**leuS, Leucine--tRNA ligase, Proteus mirabilis**

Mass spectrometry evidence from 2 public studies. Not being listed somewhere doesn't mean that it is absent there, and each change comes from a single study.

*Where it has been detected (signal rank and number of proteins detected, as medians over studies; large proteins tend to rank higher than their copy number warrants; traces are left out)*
- cultured cells [#73 of 1700 (1 study)]
- biofilm (Proteus mirabilis with Escherichia coli) [#440 of 5300 (1 study)]
- biofilm (Proteus mirabilis with Escherichia coli with Enterococcus faecalis) [#520 of 5700 (1 study)]
- biofilm (Proteus mirabilis with Enterococcus faecalis) [#530 of 5000 (1 study)]